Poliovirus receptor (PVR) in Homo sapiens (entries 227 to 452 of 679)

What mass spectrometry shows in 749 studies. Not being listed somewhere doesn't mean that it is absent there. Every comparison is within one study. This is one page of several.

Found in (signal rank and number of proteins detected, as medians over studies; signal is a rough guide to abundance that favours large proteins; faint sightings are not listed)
  SKOV3-IP1 cells — no. 2900 of 6300 (1 study)
  dermal fibroblasts — no. 2700 of 5700 (7 studies, 920 to 4900)
  HCC1937 cells — no. 2300 of 4100 (1 study)
  NCI-H1568 cells — no. 3100 of 7200 (1 study)
  HEK293 cells — no. 3100 of 7100 (32 studies, middle half 2400 to 3800)
  SK-HEP-1 cells — no. 2200 of 3600 (1 study)
  RD cells — no. 3200 of 7700 (2 studies, 2600 to 3800)
  iPSC-derived cardiomyocytes — no. 2900 of 6300 (4 studies, 1700 to 4900)
  MDA-MB-415 cells — no. 2400 of 4000 (1 study)
  olfactory neuroepithelial cells — no. 2000 of 2900 (1 study)
  hepatocytes — no. 2500 of 4600 (2 studies, 2200 to 2800)
  interventricular septum — no. 2700 of 5400 (1 study)
  osteosarcoma cells — no. 3100 of 7100 (1 study)
  myocardium — no. 2900 of 6000 (1 study)
  1BR3-hTERT cells — no. 3200 of 7400 (1 study)
  dermal microvascular endothelial cells — no. 3100 of 6700 (2 studies, 2800 to 3300)
  iPSC-derived midbrain dopaminergic neurons — no. 3100 of 6800 (2 studies, 3000 to 3300)
  Caco-2 cells — no. 2700 of 5200 (3 studies, 2600 to 3000)
  RERF-LC-KJ cells — no. 2200 of 3300 (1 study)
  HFF-1 cells (Homo sapiens with Monkeypox virus) — no. 2100 of 3000 (1 study)
  Huh7 cells (Homo sapiens with MERS coronavirus) — no. 3200 of 6900 (1 study)
  Expi293F cells — no. 2200 of 3400 (1 study)
  meibomian gland carcinoma cells — no. 2300 of 3800 (1 study)
  A-498 cells — no. 2800 of 5300 (2 studies, 1800 to 3800)
  monocyte-derived macrophages — no. 2900 of 5700 (4 studies, 1900 to 4000)
  internal thoracic artery endothelial cells — no. 2100 of 3000 (1 study)
  primary hepatocytes — no. 2800 of 5400 (2 studies, 2400 to 3300)
  iPSC-derived astrocytes — no. 3200 of 6900 (3 studies, 2300 to 3700)
  pancreatic cancer cell lines — no. 2300 of 3500 (1 study)
  cancer cell lines — no. 3100 of 6600 (1 study)
  SW480 cells — no. 3300 of 7400 (6 studies, 2200 to 5100)
  LX-2 cells — no. 3300 of 7300 (2 studies, 2400 to 4300)
  T-REx-293 cells — no. 3300 of 7100 (2 studies, 3200 to 3400)
  ovarian clear cell carcinoma cells — no. 3000 of 6100 (1 study)
  N/TERT-1 keratinocytes — no. 3200 of 6900 (1 study)
  EA.hy926 cells — no. 3500 of 7900 (2 studies, 3400 to 3600)
  MEG-01 cells — no. 3400 of 7300 (2 studies, 2900 to 3800)
  LS1034 cells — no. 3500 of 7900 (1 study)
  THP-1 macrophages — no. 2900 of 5500 (2 studies, 2900 to 3000)
  Ewing sarcoma cells — no. 3400 of 7300 (1 study)
  tumor pericytes — no. 3000 of 5600 (1 study)
  diffuse intrinsic pontine glioma cells — no. 2500 of 4100 (1 study)
  pancreatic neuroendocrine neoplasm — no. 3300 of 7000 (1 study)
  CA1 region of hippocampus — no. 2900 of 5300 (1 study)
  PEO1 cells — no. 3200 of 6300 (1 study)
  induced neurons — no. 3800 of 8700 (2 studies, 2900 to 4600)
  HEK293T cells — no. 3200 of 6300 (24 studies, middle half 2700 to 4000)
  DLD-1 cells — no. 3300 of 6600 (5 studies, 2100 to 3800)
  HAP1 cells — no. 3400 of 7100 (9 studies, middle half 3200 to 4100)
  craniopharyngioma — no. 2900 of 5300 (1 study)
  embryoid bodies — no. 3500 of 7200 (1 study)
  Caco-2 cells (Homo sapiens with Severe acute respiratory syndrome coronavirus 2) — no. 3000 of 5200 (3 studies, 2800 to 3500)
  AML cells — no. 3300 of 6600 (1 study)
  Huh1 cells — no. 3100 of 5900 (2 studies, 2600 to 3700)
  RH36 cells — no. 2700 of 4300 (1 study)
  AC16 cells (Homo sapiens with Severe acute respiratory syndrome coronavirus 2) — no. 2800 of 4400 (1 study)
  HCCLM3 cells — no. 3200 of 5800 (1 study)
  entorhinal cortex — no. 2900 of 4800 (1 study)
  exocrine pancreas — no. 3500 of 6700 (1 study)
  BJ-5ta cells — no. 3400 of 6400 (1 study)
  breast — no. 3600 of 7300 (1 study)
  BT-549 cells — no. 3100 of 5400 (2 studies, 1600 to 4600)
  Hep3B2.1-7 cells — no. 3500 of 6600 (1 study)
  prefrontal cortex — no. 4000 of 8500 (1 study)
  H1299 cells — no. 3700 of 7500 (2 studies, 2800 to 4700)
  naive pluripotent stem cells — no. 2800 of 4300 (1 study)
  PC-3 cells — no. 3600 of 6900 (7 studies, 2900 to 5000)
  HPAC cells — no. 3400 of 6100 (1 study)
  NB1 cells — no. 4000 of 8300 (2 studies, 3900 to 4200)
  cervical squamous cell carcinoma cells — no. 3500 of 6300 (1 study)
  MFM223 and MDA-MB-231 cells — no. 3700 of 6900 (1 study)
  HFF-1 cells — no. 3200 of 5400 (3 studies, 2000 to 4200)
  U1 cells (Homo sapiens with Human immunodeficiency virus 1) — no. 3600 of 6400 (1 study)
  SNU-C5 cells (Homo sapiens with Escherichia coli) — no. 4200 of 9100 (1 study)
  Flp-In 293 cells — no. 3900 of 7700 (1 study)
  KYSE-270 cells — no. 4000 of 8300 (1 study)
  glioblastoma cells — no. 3800 of 7200 (3 studies, 3200 to 4100)
  SW620 cells — no. 3800 of 7300 (2 studies, 2300 to 5400)
  HSMM-C3 cells — no. 2900 of 4100 (1 study)
  MCF10A cells — no. 3800 of 7300 (4 studies, 2200 to 5000)
  H441 cells — no. 4000 of 7700 (2 studies, 3600 to 4400)
  trophectoderm-like cells — no. 4200 of 8600 (1 study)
  iPSC-derived cortical neurons — no. 3400 of 5500 (2 studies, 3000 to 3800)
  SNU-C5 cells — no. 4100 of 8000 (1 study)
  liver — no. 3700 of 6300 (4 studies, 2500 to 5100)
  synovial membrane — no. 3800 of 7000 (1 study)
  NIH:OVCAR-3 cells — no. 3200 of 4900 (1 study)
  A673 cells — no. 3700 of 6300 (1 study)
  LNCaP cells — no. 4100 of 7700 (2 studies, 3500 to 4700)
  fibroblasts (Homo sapiens with Murine respirovirus) — no. 4000 of 7300 (1 study)
  LM2 cells — no. 4000 of 7100 (1 study)
  intestinal organoid monolayers (Homo sapiens with microbial community) — no. 3800 of 6300 (1 study)
  granulosa cells — no. 3600 of 5700 (1 study)
  A375 cells — no. 3800 of 6500 (6 studies, 2200 to 5100)
  HEK293T cells (Homo sapiens with Severe acute respiratory syndrome coronavirus 2) — no. 3500 of 5200 (1 study)
  SNU-423 cells — no. 3900 of 6600 (1 study)
  Merkel cell carcinoma xenograft tumor (Homo sapiens with Mus musculus) — no. 5000 of 11000 (1 study)
  MCF-7 cells — no. 4300 of 7800 (8 studies, middle half 3700 to 4500)
  lentoid bodies — no. 4500 of 8700 (1 study)
  THP-1 cells — no. 4000 of 6700 (2 studies)
  kidney cortex — no. 3800 of 6200 (1 study)
  colon — no. 3700 of 5800 (2 studies, 2700 to 4800)
  iPSC-derived neurons — no. 4100 of 6900 (3 studies, 3900 to 4600)
  medulloblastoma — no. 4500 of 8200 (1 study)
  adrenal gland — no. 4100 of 6900 (2 studies, 3000 to 5300)
  cultured cancer cells — no. 4500 of 8300 (1 study)
  HFFF2 cells (Homo sapiens with Human betaherpesvirus 5) — no. 4100 of 6800 (1 study)
  U-87 MG cells — no. 4400 of 7900 (2 studies, 4100 to 4700)
  medulloblastoma tumor — no. 4500 of 8300 (1 study)
  metastatic pancreatic ductal adenocarcinoma tumor — no. 4200 of 7000 (1 study)
  LNCaP AI cells — no. 4100 of 6700 (1 study)
  iPSC-derived myoblasts — no. 3800 of 5700 (1 study)
  MEL202 R625G-DEG cells — no. 4500 of 7900 (1 study)
  SH-SY5Y cells — no. 4400 of 7500 (9 studies, middle half 3700 to 4400)
  DKFZ-BT40 cells — no. 3800 of 5600 (1 study)
  PANC-1 cells — no. 4500 of 7800 (3 studies, 2600 to 5400)
  colorectal tumor — no. 5000 of 10000 (1 study)
  frontal cortex — no. 3800 of 5500 (2 studies, 2800 to 4700)
  hippocampus — no. 3700 of 5300 (1 study)
  cerebral organoids — no. 4500 of 7700 (2 studies, 3800 to 5200)
  HaCaT cells — no. 4700 of 8400 (3 studies, 4300 to 5300)
  colorectal cancer organoids — no. 4100 of 6300 (2 studies, 3800 to 4300)
  embryonic stem cells — no. 4700 of 8400 (2 studies, 3500 to 5900)
  white matter — no. 4300 of 6900 (1 study)
  SW1990 cells — no. 4300 of 7000 (1 study)
  luminal progenitor cells — no. 4000 of 5800 (1 study)
  PSN1 cells — no. 5000 of 8900 (1 study)
  lung — no. 5200 of 9800 (2 studies, 4900 to 5500)
  CD4+ T cells — no. 4600 of 7700 (1 study)
  renal proximal tubular epithelial cells (Homo sapiens with BK polyomavirus) — no. 4600 of 7500 (1 study)
  HaCaT cells (Homo sapiens with Human alphaherpesvirus 1) — no. 4400 of 6600 (1 study)
  Ishikawa cells — no. 4400 of 6800 (1 study)
  K562 cells — no. 4700 of 7500 (1 study)
  GAMG cells — no. 4600 of 7400 (1 study)
  renal proximal tubular epithelial cells — no. 4700 of 7500 (1 study)
  iPSC-derived dopaminergic neurons — no. 5100 of 8800 (1 study)
  colon goblet cells — no. 4500 of 6800 (1 study)
  fibroblasts (Homo sapiens with Human betaherpesvirus 5) — no. 4600 of 6900 (1 study)
  brain — no. 4400 of 6300 (1 study)
  fibroblasts (Homo sapiens with human cytomegalovirus) — no. 4500 of 6600 (1 study)
  OVCAR-3 cells — no. 5200 of 8700 (2 studies, 4500 to 5900)
  NCI-H660 cells — no. 5400 of 9500 (1 study)
  pericytes (Homo sapiens with Severe acute respiratory syndrome coronavirus 2) — no. 4500 of 6500 (1 study)
  patient-derived tumoroids — no. 4600 of 6600 (1 study)
  KCNR cells — no. 5300 of 8700 (1 study)
  COR-L24 cells — no. 5200 of 8500 (1 study)
  WM239A cells — no. 4800 of 7200 (1 study)
  MCF7 and T47D cells — no. 4900 of 7400 (1 study)
  OVCAR-8 cells — no. 4600 of 6600 (1 study)
  induced pluripotent stem cells — no. 5100 of 7800 (5 studies, 4000 to 5300)
  ovarian tumor — no. 5500 of 8900 (1 study)
  retinal pigment epithelium — no. 4900 of 7100 (1 study)
  OPM-2 cells — no. 5400 of 8100 (1 study)
  hippocampal graft (Homo sapiens with Mus musculus) — no. 5200 of 7600 (1 study)
  Mast97 cells — no. 5700 of 8700 (1 study)
  iPSC-derived neural cells — no. 5700 of 8300 (1 study)
  MAST109 cells — no. 5900 of 8700 (1 study)

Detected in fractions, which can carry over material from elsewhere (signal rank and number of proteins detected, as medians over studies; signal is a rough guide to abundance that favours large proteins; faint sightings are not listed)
  T128 cells, cell surface — no. 29 of 2800 (1 study)
  N/TERT keratinocytes, cell surface — no. 43 of 2800 (1 study)
  MIA PaCa-2 cells, cell surface — no. 30 of 1300 (1 study)
  SH-SY5Y cells, cell surface — no. 40 of 2300 (1 study)
  pancreatic stellate cells, cell surface — no. 40 of 1800 (1 study)
  PANC-1 cells, cell surface — no. 41 of 1400 (1 study)
  OVCAR-8 cells, cell surface — no. 56 of 1300 (1 study)
  colorectal cancer organoids, culture medium — no. 120 of 3700 (1 study)
  A549 cells, early endosomes (Homo sapiens with Influenza A virus) — no. 180 of 7400 (1 study)
  A549 cells, culture medium — no. 150 of 2900 (2 studies, 88 to 220)
  RKO cells, culture medium — no. 140 of 2200 (1 study)
  A549 cells, late endosomes (Homo sapiens with Influenza A virus) — no. 250 of 7200 (1 study)
  WI-26 fibroblasts, culture medium — no. 140 of 2000 (1 study)
  cardiac fibroblasts, culture medium — no. 44 of 160 (1 study)
  ARPE-19 cells, early endosomes — no. 180 of 2600 (1 study)
  MDA-MB-231 cells, cell surface — no. 75 of 450 (1 study)
  BxPC-3 cells, culture medium — no. 200 of 2600 (1 study)
  COLO 205 cells, culture medium — no. 190 of 2200 (1 study)
  SW480 cells, culture medium — no. 250 of 3700 (2 studies, 130 to 380)
  pancreatic cancer cell lines, cell surface — no. 260 of 3600 (1 study)
  blood plasma, perchloric acid-soluble fraction — no. 120 of 660 (1 study)
  HFFF-TERT fibroblasts, cell surface — no. 200 of 1900 (2 studies, 180 to 220)
  HEK293T cells, culture medium — no. 190 of 1600 (1 study)
  LS1034 cells, culture medium — no. 370 of 5700 (1 study)
  COLO 205 cells, extracellular vesicles — no. 240 of 2100 (1 study)
  THP-1 cells, cell surface — no. 130 of 540 (1 study)
  HaCaT cells, cell surface — no. 180 of 1100 (1 study)
  HUVEC, culture medium — no. 320 of 3100 (1 study)
  Caco-2 cells, culture medium — no. 270 of 2200 (1 study)
  myotubes, culture medium — no. 300 of 2500 (1 study)
  SHEP21N cells, membranes — no. 350 of 3200 (1 study)
  HCT116 cells, culture medium — no. 310 of 2400 (2 studies, 260 to 370)
  HF-TERT fibroblasts, cell surface (Homo sapiens with human cytomegalovirus) — no. 270 of 1700 (1 study)
  HUVEC, extracellular matrix deposit — no. 280 of 1700 (1 study)
  blood plasma, depleted of abundant proteins — no. 210 of 970 (8 studies, middle half 85 to 240)
  blood serum, depleted of abundant proteins — no. 210 of 960 (4 studies, 170 to 240)
  1411H cells, culture medium — no. 220 of 990 (1 study)
  fibroblasts, culture medium — no. 250 of 1300 (1 study)
  glioma cells, extracellular vesicles — no. 220 of 980 (1 study)
  NBL-S cells, plasma membrane — no. 490 of 4800 (1 study)
  H1299 cells, extracellular vesicles — no. 190 of 640 (1 study)
  SK-N-AS cells, plasma membrane — no. 520 of 4400 (1 study)
  N/TERT keratinocytes, culture medium — no. 210 of 740 (1 study)
  MDA-MB-231 cells, extracellular vesicles — no. 360 of 2100 (2 studies, 270 to 440)
  SK-OV-3 cells, extracellular vesicles — no. 270 of 1200 (1 study)
  SUIT-2 cells, culture medium — no. 350 of 1900 (1 study)
  MIA PaCa-2 cells, culture medium — no. 420 of 2500 (3 studies, 48 to 630)
  AGS cells, extracellular vesicles (Homo sapiens with Helicobacter pylori) — no. 330 of 1600 (1 study)
  keratinocytes, culture medium — no. 340 of 1600 (1 study)
  AGS cells, extracellular vesicles — no. 330 of 1400 (1 study)
  HT-29 cells, culture medium — no. 410 of 2200 (1 study)
  MCF10A cells, extracellular vesicles — no. 280 of 1000 (1 study)
  ARPE-19 cells, late endosomes — no. 440 of 2400 (1 study)
  PANC-1 cells, culture medium — no. 400 of 2000 (2 studies, 63 to 750)
  trophectoderm stem cells, extracellular vesicles — no. 430 of 2300 (1 study)
  HEK293 cells, culture medium — no. 400 of 1900 (2 studies, 320 to 480)
  stem cells from human exfoliated deciduous teeth, culture medium — no. 430 of 2100 (1 study)
  glioblastoma cells, mitochondria-associated membranes — no. 810 of 7500 (1 study)
  MDA-MB-468 cells, culture medium — no. 470 of 2400 (1 study)
  bone marrow mesenchymal stromal cells, culture medium — no. 420 of 1900 (1 study)
  HT-29 cells, extracellular vesicles — no. 470 of 2300 (1 study)
  MRC-5 cells, membranes — no. 510 of 2800 (1 study)
  urine, extracellular vesicles — no. 410 of 1700 (3 studies, 130 to 450)
  SW480 cells, extracellular vesicles — no. 460 of 2000 (1 study)
  MDA-MB-231 cells, membranes — no. 670 of 4300 (1 study)
  virions (Zaire ebolavirus with Homo sapiens) — no. 610 of 3300 (1 study)
  ARPE-19 cells, extracellular vesicles — no. 440 of 1700 (1 study)
  HCT116 cells, extracellular vesicles — no. 460 of 1800 (1 study)
  SK-N-BE(2)-C cells, plasma membrane — no. 760 of 4900 (1 study)